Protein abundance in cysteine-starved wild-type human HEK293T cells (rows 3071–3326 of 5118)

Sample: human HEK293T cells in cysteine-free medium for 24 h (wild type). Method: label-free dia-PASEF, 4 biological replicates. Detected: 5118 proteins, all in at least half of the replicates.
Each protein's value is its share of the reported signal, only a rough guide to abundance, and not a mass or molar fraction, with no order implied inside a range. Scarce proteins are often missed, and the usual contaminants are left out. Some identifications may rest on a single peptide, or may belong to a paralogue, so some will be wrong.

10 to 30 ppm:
- AARSD1 Alanyl-tRNA editing protein Aarsd1 [Q9BTE6]
- ACAD9 Complex I assembly factor ACAD9, mitochondrial [Q9H845]
- ACO1 Cytoplasmic aconitate hydratase [P21399]
- AKAP13 A-kinase anchor protein 13 [Q12802]
- AMPH Amphiphysin [P49418]
- ANKLE2 Ankyrin repeat and LEM domain-containing protein 2 [Q86XL3]
- AP1S1 AP-1 complex subunit sigma-1A [P61966]
- AP1S2 AP-1 complex subunit sigma-2 [P56377]
- AP2M1 AP-2 complex subunit mu [Q96CW1]
- AP3D1 AP-3 complex subunit delta-1 [O14617]
- ARF6 ADP-ribosylation factor 6 [P62330]
- ASF1A Histone chaperone ASF1A [Q9Y294]
- ATL2 Atlastin-2 [Q8NHH9]
- ATP6AP2 Renin receptor [O75787]
- ATP6V0A1 V-type proton ATPase 116 kDa subunit a 1 [Q93050]
- BLOC1S1 Biogenesis of lysosome-related organelles complex 1 subunit 1 [P78537]
- C4A Complement C4-A [P0C0L4]
- CCDC85B Coiled-coil domain-containing protein 85B [Q15834]
- CCNK Cyclin-K [O75909]
- CCNT1 Cyclin-T1 [O60563]
- CD9 CD9 antigen [P21926]
- CDC34 Ubiquitin-conjugating enzyme E2 R1 [P49427]
- CDC40 Pre-mRNA-processing factor 17 [O60508]
- CDCA8 Borealin [Q53HL2]
- CDK5 Cyclin-dependent kinase 5 [Q00535]
- CDK5RAP3 CDK5 regulatory subunit-associated protein 3 [Q96JB5]
- CDR2 Cerebellar degeneration-related protein 2 [Q01850]
- CEP350 Centrosome-associated protein 350 [Q5VT06]
- CERT1 Ceramide transfer protein [Q9Y5P4]
- CHEK2 Serine/threonine-protein kinase Chk2 [O96017]
- CHLSN Protein cholesin [Q9BRJ6]
- CHMP2A Charged multivesicular body protein 2a [O43633]
- CLN5 Bis(monoacylglycero)phosphate synthase CLN5 [O75503]
- CMBL Carboxymethylenebutenolidase homolog [Q96DG6]
- CMTR1 Cap-specific mRNA (nucleoside-2'-O-)-methyltransferase 1 [Q8N1G2]
- COG7 Conserved oligomeric Golgi complex subunit 7 [P83436]
- COMMD1 COMM domain-containing protein 1 [Q8N668]
- COX16 Cytochrome c oxidase assembly protein COX16 homolog, mitochondrial [Q9P0S2]
- CREB5 Cyclic AMP-responsive element-binding protein 5 [Q02930]
- CRLF3 Cytokine receptor-like factor 3 [Q8IUI8]
- CSK Tyrosine-protein kinase CSK [P41240]
- CTR9 RNA polymerase-associated protein CTR9 homolog [Q6PD62]
- CUTC Copper homeostasis protein cutC homolog [Q9NTM9]
- CUX1 Homeobox protein cut-like 1 [P39880]
- DBR1 Lariat debranching enzyme [Q9UK59]
- DDX41 Probable ATP-dependent RNA helicase DDX41 [Q9UJV9]
- DDX56 Probable ATP-dependent RNA helicase DDX56 [Q9NY93]
- DHPS Deoxyhypusine synthase [P49366]
- DHX38 Pre-mRNA-splicing factor ATP-dependent RNA helicase PRP16 [Q92620]
- DICER1 Endoribonuclease Dicer [Q9UPY3]
- DMAC2 Distal membrane-arm assembly complex protein 2 [Q9NW81]
- DNAAF2 Protein kintoun [Q9NVR5]
- DNAJC2 DnaJ homolog subfamily C member 2 [Q99543]
- DNAJC5 DnaJ homolog subfamily C member 5 [Q9H3Z4]
- DNLZ DNL-type zinc finger protein [Q5SXM8]
- DNM3 Dynamin-3 [Q9UQ16]
- DPH3 Diphthamide biosynthesis protein 3 [Q96FX2]
- DRG2 Developmentally-regulated GTP-binding protein 2 [P55039]
- DTD1 D-aminoacyl-tRNA deacylase 1 [Q8TEA8]
- ECI2 Enoyl-CoA delta isomerase 2 [O75521]
- EFHD1 EF-hand domain-containing protein D1 [Q9BUP0]
- EIF4G3 Eukaryotic translation initiation factor 4 gamma 3 [O43432]
- EMC2 ER membrane protein complex subunit 2 [Q15006]
- EPHX1 Epoxide hydrolase 1 [P07099]
- ERBIN Erbin [Q96RT1]
- ERICH5 Glutamate-rich protein 5 [Q6P6B1]
- ESYT1 Extended synaptotagmin-1 [Q9BSJ8]
- EXOC8 Exocyst complex component 8 [Q8IYI6]
- EXOSC10 Exosome complex component 10 [Q01780]
- EXOSC6 Exosome complex component MTR3 [Q5RKV6]
- FAH Fumarylacetoacetase [P16930]
- FAIM Fas apoptotic inhibitory molecule 1 [Q9NVQ4]
- FAM117B Protein FAM117B [Q6P1L5]
- FAM169A Soluble lamin-associated protein of 75 kDa [Q9Y6X4]
- FANCI Fanconi anemia group I protein [Q9NVI1]
- FEZ2 Fasciculation and elongation protein zeta-2 [Q9UHY8]
- FNBP1 Formin-binding protein 1 [Q96RU3]
- FNTB Protein farnesyltransferase subunit beta [P49356]
- FOXC1 Forkhead box protein C1 [Q12948]
- GAK Cyclin-G-associated kinase [O14976]
- GAL Galanin peptides [P22466]
- GALM Galactose mutarotase [Q96C23]
- GATA4 Transcription factor GATA-4 [P43694]
- GCA Grancalcin [P28676]
- GEMIN5 Gem-associated protein 5 [Q8TEQ6]
- GMPR2 GMP reductase 2 [Q9P2T1]
- GNL2 Nucleolar GTP-binding protein 2 [Q13823]
- GOLGA5 Golgin subfamily A member 5 [Q8TBA6]
- GPRASP2 G-protein coupled receptor-associated sorting protein 2 [Q96D09]
- GSTK1 Glutathione S-transferase kappa 1 [Q9Y2Q3]
- GSTZ1 Maleylacetoacetate isomerase [O43708]
- GTF2B Transcription initiation factor IIB [Q00403]
- H1-5 Histone H1.5 [P16401]
- HACD3 Very-long-chain (3R)-3-hydroxyacyl-CoA dehydratase 3 [Q9P035]
- HECTD1 E3 ubiquitin-protein ligase HECTD1 [Q9ULT8]
- HOXB8/HOXC8 Homeobox protein Hox-B8 [P17481]
- HSD17B12 Very-long-chain 3-oxoacyl-CoA reductase [Q53GQ0]
- HSPB8 Heat shock protein beta-8 [Q9UJY1]
- IBA57 Iron-sulfur cluster assembly factor IBA57, mitochondrial [Q5T440]
- ID4 DNA-binding protein inhibitor ID-4 [P47928]
- IGF2BP2 Insulin-like growth factor 2 mRNA-binding protein 2 [Q9Y6M1]
- ITCH E3 ubiquitin-protein ligase Itchy homolog [Q96J02]
- ITGA2 Integrin alpha-2 [P17301]
- ITGA5 Integrin alpha-5 [P08648]
- JMJD8 JmjC domain-containing protein 8 [Q96S16]
- KAT8 Histone acetyltransferase KAT8 [Q9H7Z6]
- KAZN Kazrin [Q674X7]
- KCMF1 E3 ubiquitin-protein ligase KCMF1 [Q9P0J7]
- KIF1A Kinesin-like protein KIF1A [Q12756]
- KLC2 Kinesin light chain 2 [Q9H0B6]
- LACTB2 Endoribonuclease LACTB2 [Q53H82]
- LEMD2 LEM domain-containing protein 2 [Q8NC56]
- LRIF1 Ligand-dependent nuclear receptor-interacting factor 1 [Q5T3J3]
- LRRC40 Leucine-rich repeat-containing protein 40 [Q9H9A6]
- LUM Lumican [P51884]
- MAK16 Protein MAK16 homolog [Q9BXY0]
- MAP9 Microtubule-associated protein 9 [Q49MG5]
- MAPRE2 Microtubule-associated protein RP/EB family member 2 [Q15555]
- MBD4 Methyl-CpG-binding domain protein 4 [O95243]
- MCEE Methylmalonyl-CoA epimerase, mitochondrial [Q96PE7]
- MECR Enoyl-[acyl-carrier-protein] reductase, mitochondrial [Q9BV79]
- MEX3B RNA-binding protein MEX3B [Q6ZN04]
- MINDY3 Ubiquitin carboxyl-terminal hydrolase MINDY-3 [Q9H8M7]
- MLEC Malectin [Q14165]
- MRPL13 Large ribosomal subunit protein uL13m [Q9BYD1]
- MRPL2 Large ribosomal subunit protein uL2m [Q5T653]
- MRPL30 Large ribosomal subunit protein uL30m [Q8TCC3]
- MRPL48 Large ribosomal subunit protein mL48 [Q96GC5]
- MRPS14 Small ribosomal subunit protein uS14m [O60783]
- MTOR Serine/threonine-protein kinase mTOR [P42345]
- NABP2 SOSS complex subunit B1 [Q9BQ15]
- NAT10 RNA cytidine acetyltransferase [Q9H0A0]
- NCKIPSD NCK-interacting protein with SH3 domain [Q9NZQ3]
- NCOA5 Nuclear receptor coactivator 5 [Q9HCD5]
- NDUFA10 NADH dehydrogenase [ubiquinone] 1 alpha subcomplex subunit 10, mitochondrial [O95299]
- NDUFS7 NADH dehydrogenase [ubiquinone] iron-sulfur protein 7, mitochondrial [O75251]
- NEBL Nebulette [O76041]
- NECTIN2 Nectin-2 [Q92692]
- NELFB Negative elongation factor B [Q8WX92]
- NIBAN2 Protein Niban 2 [Q96TA1]
- NKIRAS2 NF-kappa-B inhibitor-interacting Ras-like protein 2 [Q9NYR9]
- NLN Neurolysin, mitochondrial [Q9BYT8]
- NOL3 Nucleolar protein 3 [O60936]
- NOL6 Nucleolar protein 6 [Q9H6R4]
- NOMO3/NOMO1/NOMO2 BOS complex subunit NOMO3 [P69849]
- NUBP2 Cytosolic Fe-S cluster assembly factor NUBP2 [Q9Y5Y2]
- NUDT3 Diphosphoinositol polyphosphate phosphohydrolase 1 [O95989]
- NXN Nucleoredoxin [Q6DKJ4]
- OCRL Inositol polyphosphate 5-phosphatase OCRL [Q01968]
- OSBP Oxysterol-binding protein 1 [P22059]
- PACSIN3 Protein kinase C and casein kinase substrate in neurons protein 3 [Q9UKS6]
- PAK1IP1 p21-activated protein kinase-interacting protein 1 [Q9NWT1]
- PALLD Palladin [Q8WX93]
- PDCD2 Programmed cell death protein 2 [Q16342]
- PDIA5 Protein disulfide-isomerase A5 [Q14554]
- PDLIM2 PDZ and LIM domain protein 2 [Q96JY6]
- PDZD11 PDZ domain-containing protein 11 [Q5EBL8]
- PEX5 Peroxisomal targeting signal 1 receptor [P50542]
- PFKM ATP-dependent 6-phosphofructokinase, muscle type [P08237]
- PIMREG Protein PIMREG [Q9BSJ6]
- PODXL Podocalyxin [O00592]
- POGZ Pogo transposable element with ZNF domain [Q7Z3K3]
- POLR2M DNA-directed RNA polymerase II subunit GRINL1A [P0CAP2]
- POLR3C DNA-directed RNA polymerase III subunit RPC3 [Q9BUI4]
- PPCDC Phosphopantothenoylcysteine decarboxylase [Q96CD2]
- PPFIA1 Liprin-alpha-1 [Q13136]
- PPP1R14A Protein phosphatase 1 regulatory subunit 14A [Q96A00]
- PPP2R5D Serine/threonine-protein phosphatase 2A 56 kDa regulatory subunit delta isoform [Q14738]
- PPT2 Lysosomal thioesterase PPT2 [Q9UMR5]
- PPWD1 Peptidylprolyl isomerase domain and WD repeat-containing protein 1 [Q96BP3]
- PREPL Prolyl endopeptidase-like [Q4J6C6]
- PRKAB1 5'-AMP-activated protein kinase subunit beta-1 [Q9Y478]
- PRNP Major prion protein [P04156]
- PROSER2 Proline and serine-rich protein 2 [Q86WR7]
- PRPF31 U4/U6 small nuclear ribonucleoprotein Prp31 [Q8WWY3]
- PSMC3IP Homologous-pairing protein 2 homolog [Q9P2W1]
- PSMG2 Proteasome assembly chaperone 2 [Q969U7]
- PSMG3 Proteasome assembly chaperone 3 [Q9BT73]
- PTGR2 Prostaglandin reductase 2 [Q8N8N7]
- PTK7 Inactive tyrosine-protein kinase 7 [Q13308]
- PTPN13 Tyrosine-protein phosphatase non-receptor type 13 [Q12923]
- PURA Transcriptional activator protein Pur-alpha [Q00577]
- PUS7 Pseudouridylate synthase 7 homolog [Q96PZ0]
- RABEPK Rab9 effector protein with kelch motifs [Q7Z6M1]
- RAC3 Ras-related C3 botulinum toxin substrate 3 [P60763]
- RAD18 E3 ubiquitin-protein ligase RAD18 [Q9NS91]
- RAP1GDS1 Rap1 GTPase-GDP dissociation stimulator 1 [P52306]
- RAP2C Ras-related protein Rap-2c [Q9Y3L5]
- RAVER2 Ribonucleoprotein PTB-binding 2 [Q9HCJ3]
- RCHY1 RING finger and CHY zinc finger domain-containing protein 1 [Q96PM5]
- RELA Transcription factor p65 [Q04206]
- RIOK1 Serine/threonine-protein kinase RIO1 [Q9BRS2]
- ROCK1 Rho-associated protein kinase 1 [Q13464]
- RPL22L1 Ribosomal protein eL22-like [Q6P5R6]
- RPP25L Ribonuclease P protein subunit p25-like protein [Q8N5L8]
- RPP30 Ribonuclease P protein subunit p30 [P78346]
- SAMD1 Sterile alpha motif domain-containing protein 1 [Q6SPF0]
- SAMHD1 Deoxynucleoside triphosphate triphosphohydrolase SAMHD1 [Q9Y3Z3]
- SAMM50 Sorting and assembly machinery component 50 homolog [Q9Y512]
- SCPEP1 Retinoid-inducible serine carboxypeptidase [Q9HB40]
- SDK2 Protein sidekick-2 [Q58EX2]
- SESN2 Sestrin-2 [P58004]
- SFT2D2 Vesicle transport protein SFT2B [O95562]
- SGSH N-sulphoglucosamine sulphohydrolase [P51688]
- SIGMAR1 Sigma non-opioid intracellular receptor 1 [Q99720]
- SIRT1 NAD-dependent protein deacetylase sirtuin-1 [Q96EB6]
- SKA2 Spindle and kinetochore-associated protein 2 [Q8WVK7]
- SKIC3 Superkiller complex protein 3 [Q6PGP7]
- SLAIN1 SLAIN motif-containing protein 1 [Q8ND83]
- SLAIN2 SLAIN motif-containing protein 2 [Q9P270]
- SLC19A1 Reduced folate transporter [P41440]
- SLC39A6 Zinc transporter ZIP6 [Q13433]
- SP4 Transcription factor Sp4 [Q02446]
- SPA17 Sperm surface protein Sp17 [Q15506]
- SRFBP1 Serum response factor-binding protein 1 [Q8NEF9]
- SS18L1 Calcium-responsive transactivator [O75177]
- SSBP3 Single-stranded DNA-binding protein 3 [Q9BWW4]
- SSR3 Translocon-associated protein subunit gamma [Q9UNL2]
- STRBP Spermatid perinuclear RNA-binding protein [Q96SI9]
- STX10 Syntaxin-10 [O60499]
- STX6 Syntaxin-6 [O43752]
- SULT1A1 Sulfotransferase 1A1 [P50225]
- SYNRG Synergin gamma [Q9UMZ2]
- TBC1D4 TBC1 domain family member 4 [O60343]
- TECR Very-long-chain enoyl-CoA reductase [Q9NZ01]
- TFAP4 Transcription factor AP-4 [Q01664]
- THOC6 THO complex subunit 6 [Q86W42]
- THYN1 Thymocyte nuclear protein 1 [Q9P016]
- TM9SF4 Transmembrane 9 superfamily member 4 [Q92544]
- TMEM106B Transmembrane protein 106B [Q9NUM4]
- TOR1AIP2 Torsin-1A-interacting protein 2 [Q8NFQ8]
- TRIM44 Tripartite motif-containing protein 44 [Q96DX7]
- TSC22D1 TSC22 domain family protein 1 [Q15714]
- TTC19 Tetratricopeptide repeat protein 19, mitochondrial [Q6DKK2]
- TXNL4A Thioredoxin-like protein 4A [P83876]
- UBAP1 Ubiquitin-associated protein 1 [Q9NZ09]
- UBE2F NEDD8-conjugating enzyme UBE2F [Q969M7]
- UBE2R2 Ubiquitin-conjugating enzyme E2 R2 [Q712K3]
- UBE2S Ubiquitin-conjugating enzyme E2 S [Q16763]
- UBL7 Ubiquitin-like protein 7 [Q96S82]
- USP11 Ubiquitin carboxyl-terminal hydrolase 11 [P51784]
- USP47 Ubiquitin carboxyl-terminal hydrolase 47 [Q96K76]
- UTRN Utrophin [P46939]
- WAC WW domain-containing adapter protein with coiled-coil [Q9BTA9]
- WDFY1 WD repeat and FYVE domain-containing protein 1 [Q8IWB7]
- WIPF2 WAS/WASL-interacting protein family member 2 [Q8TF74]
- XPO7 Exportin-7 [Q9UIA9]
- ZBTB8OS Protein archease [Q8IWT0]
- ZFAND3 AN1-type zinc finger protein 3 [Q9H8U3]
- ZFYVE16 Zinc finger FYVE domain-containing protein 16 [Q7Z3T8]
- ZGPAT Zinc finger CCCH-type with G patch domain-containing protein [Q8N5A5]
- ZIC5 Zinc finger protein ZIC 5 [Q96T25]
- ZMYM2 Zinc finger MYM-type protein 2 [Q9UBW7]
- ZMYM4 Zinc finger MYM-type protein 4 [Q5VZL5]
- ZNF446 Zinc finger protein 446 [Q9NWS9]
- ZNF587B Zinc finger protein 587B [E7ETH6]